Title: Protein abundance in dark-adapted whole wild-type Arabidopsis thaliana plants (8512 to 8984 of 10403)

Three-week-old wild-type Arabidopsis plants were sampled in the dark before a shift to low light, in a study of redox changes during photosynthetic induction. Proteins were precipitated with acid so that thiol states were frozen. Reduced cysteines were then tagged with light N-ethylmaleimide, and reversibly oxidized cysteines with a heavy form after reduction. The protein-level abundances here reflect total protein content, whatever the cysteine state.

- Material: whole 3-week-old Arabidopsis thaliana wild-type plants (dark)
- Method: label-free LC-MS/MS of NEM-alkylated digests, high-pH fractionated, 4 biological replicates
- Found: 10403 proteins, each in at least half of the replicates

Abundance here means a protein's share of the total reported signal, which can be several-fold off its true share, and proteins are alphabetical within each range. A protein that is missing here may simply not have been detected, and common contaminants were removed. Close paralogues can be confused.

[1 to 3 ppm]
- AAPT1 (Choline/ethanolaminephosphotransferase 1)
- AAPT2 (Choline/ethanolaminephosphotransferase 2)
- ABCA1 (ATP-binding cassette A1)
- ABCB27 (ABC transporter B family member 27)
- ABCB7 (ABC transporter B family member 7)
- ACBP3 (Acyl-CoA-binding domain 3)
- ACYB-2 (Cytochrome b561/ferric reductase transmembrane protein family)
- AEE9 (Probable acyl-activating enzyme 9)
- AFB2 (Protein AUXIN SIGNALING F-BOX 2)
- AGL44 (AGAMOUS-like 44)
- AMSH1 (AMSH-like ubiquitin thioesterase 1)
- AOC3 (Allene oxide cyclase 3, chloroplastic)
- AP1M1 (AP-1 complex subunit mu-1)
- APL3 (Glucose-1-phosphate adenylyltransferase large subunit 3, chloroplastic)
- APTX (APRATAXIN-like protein)
- APUM3 (Pumilio homolog 3)
- ARC5 (Dynamin-like protein ARC5)
- ARF7 (Auxin response factor 7)
- ARPC3 (Actin-related protein 2/3 complex subunit 3)
- ARR1 (Two-component response regulator ARR1)
- ARR7 (Two-component response regulator ARR7)
- ASB1 (Anthranilate synthase beta subunit 1)
- ASF1B (Histone chaperone ASF1B)
- ASY4 (DNA ligase-like protein)
- AT1G01180 (S-adenosyl-L-methionine-dependent methyltransferases superfamily protein)
- At1g02020 (Nitroreductase family protein)
- At1g02270 (Calcium-binding endonuclease/exonuclease/phosphatase family)
- At1g03370 (C2 and GRAM domain-containing protein At1g03370)
- At1g04000 (F21M11.6 protein)
- At1g04200 (Dymeclin)
- AT1G04985 (Triacylglycerol lipase-like protein)
- At1g08050 (T6D22.13)
- At1g09920 (Expressed protein)
- At1g10490 (RNA cytidine acetyltransferase 1)
- At1g10820 (SANT domain-containing protein)
- At1g14430 (F14L17.20 protein)
- At1g17350 (Probable complex I intermediate-associated protein 30)
- At1g18610 (F25I16.5 protein)
- At1g19940 (Endoglucanase 2)
- At1g22290 (14-3-3 family protein)
- At1g26690 (Transmembrane emp24 domain-containing protein p24delta9)
- At1g27150 (Tetratricopeptide repeat protein 38)
- At1g28680 (Anthranilate N-hydroxycinnamoyl/benzoyltransferase, putative)
- At1g30640 (Protein kinase family protein)
- At1g30820 (CTP synthase)
- At1g31130 (F28K20.6 protein)
- At1g31310 (Hydroxyproline-rich glycoprotein family protein)
- At1g32375 (Probable FBD-associated F-box protein At1g32375)
- AT1G33230 (TMPIT-like protein)
- AT1G35190 (2-oxoglutarate (2OG) and Fe(II)-dependent oxygenase superfamily protein)
- At1g35710 (Probable leucine-rich repeat receptor-like protein kinase At1g35710)
- At1g42440 (At1g42440/F7F22_7)
- At1g43900 (Probable protein phosphatase 2C 11)
- At1g48970 (NagB/RpiA/CoA transferase-like superfamily protein)
- At1g49250 (DNA ligase)
- At1g51380 (DEA(D/H)-box RNA helicase family protein)
- At1g51860 (Probable LRR receptor-like serine/threonine-protein kinase At1g51860)
- AT1G53040.1 (Putative tRNA (Met) cytidine acetyltransferase)
- At1g53250 (Histone-lysine N-methyltransferase, H3 lysine-79 specific-like protein)
- At1g53345 (DHHA1 domain protein)
- At1g56180 (ATP-dependent zinc metalloprotease)
- At1g56220 (Dormancy/auxin associated family protein)
- At1g56460 (HIT zinc finger and PAPA-1-like domain-containing protein)
- At1g60640 (Stress response protein)
- At1g61360 (G-type lectin S-receptor-like serine/threonine-protein kinase At1g61360)
- At1g62250 (F19K23.17 protein)
- At1g62620 (Flavin-containing monooxygenase)
- At1g62886 (General transcription and DNA repair factor IIH subunit TFB5)
- At1g66420 (Probable transcription factor At1g66420)
- At1g67750 (Probable pectate lyase 5)
- At1g68070 (RING-type E3 ubiquitin transferase)
- At1g69020 (Prolyl endopeptidase)
- At1g71170 (Probable 3-hydroxyisobutyrate dehydrogenase-like 2, mitochondrial)
- At1g71850 (F14O23.23 protein)
- At1g72175 (RING-type E3 ubiquitin transferase)
- At1g73240 (Nucleoporin protein Ndc1-Nup protein)
- At1g73750 (Alpha/beta hydrolase family protein)
- AT1G73920 (Alpha/beta-Hydrolases superfamily protein)
- At1g74330 (Protein kinase superfamily protein)
- At1g76870 (Transcription factor)
- At1g77020 (DNAJ heat shock N-terminal domain-containing protein)
- At1g78230 (Outer arm dynein light chain 1 protein)
- At1g78810 (C2H2-type domain-containing protein)
- At2g01410 (NHL domain-containing protein)
- At2g02590 (Putative transport protein)
- At2g03810 (18S pre-ribosomal assembly protein gar2-like protein)
- At2g05230 (At2g05250/F5G3.15)
- At2g18520 (Pentatricopeptide repeat-containing protein At2g18520, mitochondrial)
- At2g20110 (Tesmin/TSO1-like CXC domain-containing protein)
- At2g26600 (glucan endo-1,3-beta-D-glucosidase)
- At2g27360 (GDSL esterase/lipase At2g27360)
- At2g27890 (At2g27890)
- AT2G31740 (S-adenosyl-L-methionine-dependent methyltransferases superfamily protein)
- At2g34530 (Transmembrane protein)
- At2g35790 (Expressed protein)
- At2g37680 (Glucose-induced degradation-like protein)
- At2g38840 (Guanylate-binding family protein)
- At2g39580 (Zinc finger C3H1 domain protein)
- At2g40860 (Protein kinase family protein / protein phosphatase 2C (PP2C) family protein)
- At2g45750 (Probable methyltransferase PMT16)
- At2g46420 (Helicase with zinc finger protein)
- AT3G01210 (RNA-binding (RRM/RBD/RNP motifs) family protein)
- At3g02510 (Regulator of chromosome condensation (RCC1) family protein)
- AT3G06950 (tRNA pseudouridine synthase)
- At3g07850 (Exopolygalacturonase clone GBGA483)
- At3g13670 (Casein kinase-like protein)
- At3g13700 (RNA-binding (RRM/RBD/RNP motifs) family protein)
- AT3G15570 (Non-phototropic hypocotyl-like protein)
- At3g16560 (Probable protein phosphatase 2C 40)
- At3g19870 (AP-5 complex subunit beta-1)
- At3g20670 (Probable histone H2A.2)
- At3g20890 (RNA-binding (RRM/RBD/RNP motifs) family protein)
- At3g22142 (Bifunctional inhibitor/lipid-transfer protein/seed storage 2S albumin superfamily protein)
- AT3G22530 (Heat shock protein)
- AT3G23310 (AGC (cAMP-dependent, cGMP-dependent and protein kinase C) kinase family protein)
- At3g23530 (AT3g23510/MEE5_5)
- At3g26510 (AT3G26510 protein)
- AT3G28720 (Transmembrane protein)
- At3g42770 (Putative F-box/LRR-repeat protein At3g42770)
- At3g45900 (At3g45900)
- At3g47010 (beta-glucosidase)
- At3g48120 (Serine/arginine-rich splicing factor)
- At3g51130 (PHAF1 protein At3g51130)
- At3g52210 (mRNA cap guanine-N(7) methyltransferase 2)
- At3g54130 (Ataxin-3 homolog)
- At3g54980 (Pentatricopeptide repeat-containing protein At3g54980, mitochondrial)
- At3g57980 (DNA-binding bromodomain-containing protein)
- At3g60110 (AT3g60110/T2O9_90)
- At3g60590 (Cytochrome P450 family protein)
- AT4G02220 (Putative zinc finger protein)
- At4g02860 (Phenazine biosynthesis PhzC/PhzF protein)
- At4g04200 (Signal peptidase complex subunit 2)
- AT4G04940 (Putative WD-repeat membrane protein)
- At4g08097 (ATP synthase subunit d, mitochondrial)
- At4g08460 (AT4G08460 protein)
- At4g09890 (At4g09890)
- At4g09970 (Transmembrane protein)
- At4g10080 (Transmembrane protein)
- At4g10890 (DDE family endonuclease)
- At4g14342 (Splicing factor 3B subunit 5/RDS3 complex subunit 10)
- At4g17486 (DeSI-like protein At4g17486)
- At4g21770 (RNA pseudouridine synthase 6, chloroplastic)
- At4g24810 (Protein kinase superfamily protein)
- At4g27720 (Molybdate-anion transporter)
- At4g29420 (F-box/LRR-repeat protein At4g29420)
- At4g30820 (Cyclin-dependent kinase-activating kinase assembly factor-related / CDK-activating kinase assembly factor-like protein)
- At4g33180 (Alpha/beta-Hydrolases superfamily protein)
- At4g33400 (Dem-like protein)
- At4g37440 (Uncharacterized protein)
- At5g01710 (Methyltransferase)
- At5g04610 (S-adenosyl-L-methionine-dependent methyltransferases superfamily protein)
- At5g09380 (RNA polymerase III RPC4)
- AT5G11970 (ABC family ABC transporter, putative (DUF3511))
- At5g15680 (ARM repeat superfamily protein)
- At5g17500 (Glycosyl hydrolase superfamily protein)
- At5g19190/T24G5_90 (Uncharacterized protein At5g19190)
- At5g19590 (At5g19590)
- At5g25280 (AT5g25280/F18G18_20)
- At5g25770 (Alpha/beta-Hydrolases superfamily protein)
- At5g27290 (At5g27290)
- At5g27970 (ARM repeat superfamily protein)
- At5g35380 (Kinase with adenine nucleotide alpha hydrolases-like domain-containing protein)
- At5g38980 (At5g38980)
- At5g39840 (DExH-box ATP-dependent RNA helicase DExH18, mitochondrial)
- AT5G48650 (Nuclear transport factor 2 (NTF2) family protein with RNA binding (RRM-RBD-RNP motifs) domain-containing protein)
- At5g48840 (Pantoate--beta-alanine ligase)
- At5g49950 (Alpha/beta-Hydrolases superfamily protein)
- At5g50170 (C2 and GRAM domain-containing protein At5g50170)
- At5g53180 (Polypyrimidine tract-binding protein homolog 2)
- At5g54855 (AT1g27100/T7N9_16)
- At5g56240 (Hapless protein)
- At5g57655 (Xylose isomerase)
- At5g65205 (AT5g10050/T31P16_40)
- At5g66950 (Emb|CAB16785.1)
- ATEAF1A (Helicase/SANT-associated, DNA binding protein)
- ATFANCD2 (Fanconi anemia group D2 protein)
- ATG7 (Ubiquitin-like modifier-activating enzyme atg7)
- ATHB-12 (Homeobox-leucine zipper protein ATHB-12)
- ATHB-6 (Homeobox-leucine zipper protein ATHB-6)
- ATJ8 (Chaperone protein dnaJ 8, chloroplastic)
- ATNEAP1 (Spindle pole body component-like protein)
- AVPL1 (Pyrophosphate-energized membrane proton pump 2)
- B'THETA (Serine/threonine protein phosphatase 2A 57 kDa regulatory subunit B' theta isoform)
- B1L (Protein BYPASS1-LIKE)
- BAGP1 (C2 domain-containing protein / GRAM domain-containing protein)
- BCM1 (At2g35260/T4C15.7)
- BHLH3 (Transcription factor bHLH3)
- BI-1 (Bax inhibitor 1)
- BLH10 (BEL1-like homeodomain protein 10)
- BLH5 (BEL1-like homeodomain protein 5)
- BPC6 (GAGA-binding transcriptional activator)
- BRCC36A (Mov34/MPN/PAD-1 family protein)
- BRCC36B (Mov34/MPN/PAD-1 family protein)
- BRP1 (P-loop containing nucleoside triphosphate hydrolases superfamily protein)
- C7A10.390 (Remorin family protein)
- CALS12 (Callose synthase 12)
- CAX1 (Vacuolar cation/proton exchanger 1)
- CBSDUFCH2 (DUF21 domain-containing protein At1g55930, chloroplastic)
- CCR4F (DNAse I-like superfamily protein)
- CCS (Copper chaperone for superoxide dismutase, chloroplastic/cytosolic)
- CDC48D (Cell division control protein 48 homolog D)
- CDC48E (Cell division control protein 48 homolog E)
- CDF2 (Cyclic dof factor 2)
- CDKB1-2 (Cyclin-dependent kinase B1-2)
- CDKB2-2 (Cyclin-dependent kinase B2-2)
- CDS5 (Phosphatidate cytidylyltransferase 5, chloroplastic)
- CDT1A (CDT1-like protein a, chloroplastic)
- CIPK23 (non-specific serine/threonine protein kinase)
- CKA3 (Casein kinase II subunit alpha-3)
- CKL4 (Casein kinase 1-like protein 4)
- CKL9 (Casein kinase 1-like protein 9)
- CLC-A (Chloride channel protein CLC-a)
- CLC-D (Chloride channel protein)
- CML16 (Probable calcium-binding protein CML16)
- CML37 (Calcium-binding protein CML37)
- CP2 (2-oxoglutarate and iron-dependent oxygenase domain-containing protein CP2)
- CPK13 (Calcium-dependent protein kinase 13)
- CPK27 (Calcium-dependent protein kinase 27)
- CPK7 (Calcium-dependent protein kinase 7)
- CPSF160 (Cleavage and polyadenylation specificity factor subunit 1)
- CRK6 (Cysteine-rich receptor-like protein kinase 6)
- CSK (Chloroplast sensor kinase, chloroplastic)
- CXE16 (Probable carboxylesterase 16)
- CYCL1-1 (Cyclin-L1-1)
- CYP705A19 (AT3g20100/MAL21_14)
- CYP708A3 (At1g78490)
- CYP71A21 (Cytochrome P450 71A21)
- CYP71B23 (Cytochrome P450 71B23)
- CYP72A9 (Cytochrome P450, family 72, subfamily A, polypeptide 9)
- CYP82C3 (Cytochrome P450 82C3)
- CYP86A2 (Cytochrome P450 86A2)
- CYP89A9 (Cytochrome P450 89A9)
- CYS5 (Cysteine proteinase inhibitor 5)
- CYSB (Cysteine proteinase inhibitor)
- D6PKL2 (Serine/threonine-protein kinase D6PKL2)
- DCI1 (Delta(3,5)-Delta(2,4)-dienoyl-CoA isomerase, peroxisomal)
- DEGP10 (Protease Do-like 10, mitochondrial)
- DER1 (Derlin-1)
- DHFS (Dihydrofolate synthetase)
- DIR15 (Dirigent protein 15)
- DIR19 (Dirigent protein 19)
- DJ1C (Protein DJ-1 homolog C)
- DJC73 (At5g59610)
- DRIP2 (E3 ubiquitin protein ligase DRIP2)
- DYRKP-1 (AT3g17750/MIG5_4)
- EB1C (Microtubule-associated protein RP/EB family member 1C)
- ECI1 (Enoyl-CoA delta isomerase 1, peroxisomal)
- EDA2 (Probable serine protease EDA2)
- ELM1 (Mitochondrial fission protein ELM1)
- ELP6 (Elongator complex protein 6)
- EMB1270 (Pentatricopeptide repeat-containing protein At3g18110, chloroplastic)
- emb1427 (Gamma-tubulin complex component)
- EMB1923 (At4g28210)
- EMB2656 (ARM repeat superfamily protein)
- EML2 (Protein EMSY-LIKE 2)
- ENA (Tetratricopeptide repeat (TPR)-containing protein)
- ENDO4 (Aspergillus nuclease S1)
- ERV1 (Sulfhydryl oxidase)
- ESV1 (Protein EARLY STARVATION 1, chloroplastic)
- ETL1 (Protein CHROMATIN REMODELING 19)
- EXAD (Exostosin family protein)
- extA (Bifunctional inhibitor/lipid-transfer protein/seed storage 2S albumin superfamily protein)
- EYA (Protein phosphatase EYA)
- F13G24.170 (Dentin sialophosphoprotein-like protein)
- F13M23.290 (Acid phosphatase-like protein)
- F15G16.60 (Extra-large G-like protein, putative (DUF3133))
- F18L15.140 (Leucine-rich repeat protein kinase family protein)
- F1P2.60 (Transmembrane protein)
- F23C21.1 (Maternal effect embryo arrest 9)
- F24I3.150 (Glutaredoxin family protein)
- F28D10_40 (Protein kinase superfamily protein)
- F9L11.1 (Location of EST 206I21T7, gb)
- FAO3 (Long-chain-alcohol oxidase)
- FBX5 (Protein ARABIDILLO 1)
- FEI1 (LRR receptor-like serine/threonine-protein kinase FEI 1)
- FH14 (Formin-like protein 14)
- FH5 (Formin-like protein 5)
- FH8 (Formin-like protein 8)
- FLA17 (Fasciclin-like arabinogalactan protein 17)
- FLA9 (Fasciclin-like arabinogalactan protein 9)
- FUT12 (Putative fucosyltransferase-like protein)
- GAE4 (UDP-glucuronate 4-epimerase 4)
- GAG1At (GAG1At protein)
- GDPD6 (glycerophosphodiester phosphodiesterase)
- GH3.6 (Indole-3-acetic acid-amido synthetase GH3.6)
- GIF1 (GRF1-interacting factor 1)
- GLX2-1 (Glyoxalase 2-1)
- GT17 (Probable xyloglucan galactosyltransferase GT17)
- HAC1 (histone acetyltransferase)
- HAM1 (Histone acetyltransferase of the MYST family 1)
- HDG11 (Homeobox-leucine zipper protein HDG11)
- HPR3 (Glyoxylate/hydroxypyruvate reductase HPR3)
- HSFA6b (Heat stress transcription factor A-6b)
- ICDH (Peroxisomal isocitrate dehydrogenase [NADP])
- INDH (Iron-sulfur protein required for NADH dehydrogenase, mitochondrial)
- INVA (Alkaline/neutral invertase A, mitochondrial)
- IPK (Isopentenyl phosphate kinase)
- IQD9 (Protein IQ-DOMAIN 9)
- ITN1 (Ankyrin repeat family protein)
- JAL11 (Jacalin-related lectin 11)
- KIN17 (KIN17-like protein)
- KOC1 (Protein KINASE OF THE OUTER CHLOROPLAST MEMBRANE 1)
- Laccase (Laccase-17)
- LAP3 (Leucine aminopeptidase 3, chloroplastic)
- LCBK1 (Long-chain base (LCB) kinase 1)
- LDL1 (Lysine-specific histone demethylase 1 homolog 1)
- LOG2 (E3 ubiquitin-protein ligase)
- LOT (Immunoglobulin)
- LOTR1 (AT5g50150/MPF21_17)
- LPPG (Lipid phosphate phosphatase gamma)
- LRK10L-1.1 (LEAF RUST 10 DISEASE-RESISTANCE LOCUS RECEPTOR-LIKE PROTEIN KINASE-like 1.1)
- LSG1-1 (GTPase LSG1-1)
- LWD1 (WD repeat-containing protein LWD1)
- MAP65-5 (65-kDa microtubule-associated protein 5)
- MCA2 (PLAC8 family protein)
- MCA23.5 (AT5G47730 protein)
- MCM23.1 (MIF4G domain-containing protein / MA3 domain-containing protein)
- MEE6.21 (Myosin heavy chain-related protein)
- MEE6.9 (Gb|AAC33480.1)
- MGN6.13 (Nucleotidyltransferase family protein)
- MHK7.6 (At5g40830)
- MJC20.6 (At5g41960)
- ML1 (MEI2-like protein 1)
- MLE2.11 (Mediator of RNA polymerase II transcription subunit)
- MLO1 (MLO-like protein 1)
- MNF13.4 (Ribosomal RNA-processing protein 8)
- MPK13 (Mitogen-activated protein kinase 13)
- MQB2.23 (At5g62910)
- MQM1.22 (Smr (Small MutS Related) domain-containing protein)
- MRA19.15 (Cysteine/Histidine-rich C1 domain family protein)
- MRG2 (Protein MRG2)
- MSD23.3 (Phosphatidylinositol-glycan biosynthesis class X-like protein)
- MSH1 (DNA mismatch repair protein MSH1, mitochondrial)
- MSI2 (WD-40 repeat-containing protein MSI2)
- MTERF9 (Mitochondrial transcription termination factor family protein)
- MUA22.12 (Major facilitator superfamily protein)
- MUF8.2 (Disease resistance protein (TIR-NBS-LRR class) family)
- MVD2 (Diphosphomevalonate decarboxylase MVD2, peroxisomal)
- MWD22.8 (Pseudouridine synthase)
- MWF20.18 (AT5g43460/MWF20_18)
- MXA21.9 (Alpha/beta-Hydrolases superfamily protein)
- MXM12.3 (Gb|AAF67766.1)
- MYBS1 (At1g49010)
- MYH19.17 (Catalytics)
- NAC053 (NAC domain-containing protein 53)
- NAC100 (NAC domain containing protein 100)
- NAIP3 (At1g56080)
- NAT3 (Nucleobase-ascorbate transporter 3)
- NDF5 (Protein NDH-DEPENDENT CYCLIC ELECTRON FLOW 5)
- NDX (Sequence-specific DNA binding transcription factor ATNDX)
- NEK5 (Serine/threonine-protein kinase Nek5)
- NEMP_B (Transmembrane protein (DUF2215))
- NET1B (Protein NETWORKED 1B)
- NMAT1 (Nuclear intron maturase 1, mitochondrial)
- NOP2C (rRNA (cytosine-C(5))-methyltransferase NOP2C)
- NPY5 (Phototropic-responsive NPH3 family protein NPY5)
- NUC-L2 (Nucleolin like 2)
- NUP160 (Nuclear pore complex protein NUP160)
- OFUT16 (O-fucosyltransferase 16)
- OFUT29 (O-fucosyltransferase 29)
- OGG1 (N-glycosylase/DNA lyase OGG1)
- OM47 (AT3g27930/K24A2_2)
- OM64 (Outer envelope protein 64, mitochondrial)
- OPR2 (12-oxophytodienoate reductase 2)
- PAE10 (Pectin acetylesterase 10)
- PAT07 (Probable protein S-acyltransferase 7)
- PAT1H2 (Topoisomerase II-associated protein PAT1)
- PAT22 (Probable protein S-acyltransferase 22)
- PBL31 (non-specific serine/threonine protein kinase)
- PBL34 (Serine/threonine-protein kinase PBL34)
- PBL37 (Protein kinase superfamily protein)
- PBP2 (PYK10-binding protein 2)
- PCMP-A2 (Pentatricopeptide repeat-containing protein At4g18520, chloroplastic)
- PCMP-E29 (Pentatricopeptide repeat-containing protein At3g21470)
- PCMP-H33 (Pentatricopeptide repeat-containing protein At2g29760, chloroplastic)
- PCMP-H67 (Pentatricopeptide repeat-containing protein At1g29710, mitochondrial)
- PERK14 (Proline-rich receptor-like protein kinase PERK14)
- PGPS2 (CDP-diacylglycerol--glycerol-3-phosphate 3-phosphatidyltransferase 2)
- PHL3 (Protein PHR1-LIKE 3)
- PHO1-H8 (Phosphate transporter PHO1 homolog 8)
- PHT4 (Phosphate transporter 43)
- PHYD (Phytochrome D)
- PII1 (Protein involved in starch initiation 1)
- PIP2-3 (Aquaporin PIP2-3)
- PIP2-8 (Probable aquaporin PIP2-8)
- PKS2 (Protein PHYTOCHROME KINASE SUBSTRATE 2)
- PNG1 (Peptide-N(4)-(N-acetyl-beta-glucosaminyl)asparagine amidase)
- POT13 (Potassium transporter 13)
- PP2C74 (Protein phosphatase 2C family protein)
- PRMT3 (Probable protein arginine N-methyltransferase 3)
- PROS (Uncharacterized protein At4g24370)
- PSI2 (Elongation factor G, putative (DUF668))
- PUB14 (U-box domain-containing protein 14)
- PUB43 (U-box domain-containing protein 43)
- PXC2 (Leucine-rich repeat receptor-like protein kinase PXC2)
- RABA3 (Ras-related protein RABA3)
- RAN3 (GTP-binding nuclear protein Ran-3)
- RBL (Protein RBL)
- RBL18 (Rhomboid-like protein 18)
- RBL2 (RHOMBOID-like protein 2)
- RER5 (Protein RETICULATA-RELATED 5, chloroplastic)
- RF298 (Putative E3 ubiquitin-protein ligase RF298)
- RFL1 (RPS5-like 1)
- RH18 (DEAD-box ATP-dependent RNA helicase 18)
- RHF1A (E3 ubiquitin-protein ligase RHF1A)
- RIP3 (ROP interactive partner 4)
- RLP41 (Receptor like protein)
- RPS17A (Small ribosomal subunit protein eS17z)
- RPS19B (Small ribosomal subunit protein eS19y)
- RPSaB (Small ribosomal subunit protein uS2y)
- SAC8 (Phosphoinositide phosphatase SAC8)
- SAE1A (SUMO-activating enzyme subunit 1A)
- SBI1 (Leucine carboxyl methyltransferase 1 homolog)
- SCPL16 (Serine carboxypeptidase-like 16)
- SD18 (Receptor-like serine/threonine-protein kinase SD1-8)
- SDG14 (SET domain protein 14)
- SEC15A (Exocyst complex component SEC15A)
- SFC1 (Mitochondrial succinate-fumarate transporter 1)
- SLD1 (Delta(8)-fatty-acid desaturase 1)
- SOT4 (Cytosolic sulfotransferase 4)
- SPO11-1 (Spo11/DNA topoisomerase VI, subunit A protein)
- SQE5 (Squalene epoxidase 5)
- SRK2F (Serine/threonine-protein kinase SRK2F)
- SSL1 (Protein STRICTOSIDINE SYNTHASE-LIKE 1)
- STL1 (Probable glycosyltransferase STELLO1)
- STP14 (Sugar transport protein 14)
- STP4 (Sugar transport protein 4)
- STR18 (Thiosulfate sulfurtransferase 18)
- SUVR5 (Histone-lysine N-methyltransferase SUVR5)
- SVP (MADS-box protein SVP)
- SWEET11 (Bidirectional sugar transporter SWEET11)
- SYP131 (Syntaxin of plants 131)
- SYP31 (Syntaxin-31)
- T10K17.120 (At3g57910)
- T19F6.7 (T19F6.7 protein)
- T20O10_20 (Zinc metalloproteinase aureolysin)
- T3F20.5 (At1g53625)
- T5P19_60 (Uncharacterized protein T5P19_60)
- TBL40 (Protein trichome birefringence-like 40)
- TCP17 (Transcription factor TCP17)
- TCP2 (Transcription factor TCP2)
- TFCC (Tubulin-folding cofactor C)
- THO5A (THO complex subunit 5A)
- TIM13 (Mitochondrial import inner membrane translocase subunit TIM13)
- TKL-2 (Transketolase-2, chloroplastic)
- TMN1 (Transmembrane 9 superfamily member 1)
- TMN7 (Transmembrane 9 superfamily member 7)
- TMS (Transducin family protein / WD-40 repeat family protein)
- TN13 (At3g04210/T6K12_17)
- TRZ3 (tRNase Z TRZ3, mitochondrial)
- TUN (UDP-glycosyltransferase TURAN)
- UBP8 (Ubiquitin carboxyl-terminal hydrolase 8)
- UGD1 (UDP-glucose 6-dehydrogenase 1)
- UGE5 (UDP-glucose 4-epimerase 5)
- UGT76C5 (UDP-glycosyltransferase 76C5)
- UGT76E11 (UDP-glycosyltransferase 76E11)
- UGT86A1 (UDP-glycosyltransferase 86A1)
- UIEF2 (At4g23910)
- ULI3 (Cysteine/Histidine-rich C1 domain family protein)
- UP9 (AT1G29120 protein)
- UTR3 (UDP-galactose/UDP-glucose transporter 3)
- VAD1 (Protein VASCULAR ASSOCIATED DEATH 1, chloroplastic)
- VPS18 (Vacuolar sorting protein 18)
- VPS41 (Vacuolar protein sorting-associated protein 41 homolog)
- WDR12 (Ribosome biogenesis protein WDR12 homolog)
- WRKY19 (Protein kinase family protein)
- WRKY57 (WRKY DNA-binding protein 57)
- WRKY7 (WRKY DNA-binding protein 7)
- XI-B (Myosin-8)
- XLG3 (Extra-large guanine nucleotide-binding protein 3)
- XPO1B (Protein EXPORTIN 1B)
- ZFN2 (Zinc finger CCCH domain-containing protein 26)
- ZW10 (Centromere/kinetochore protein zw10 homolog)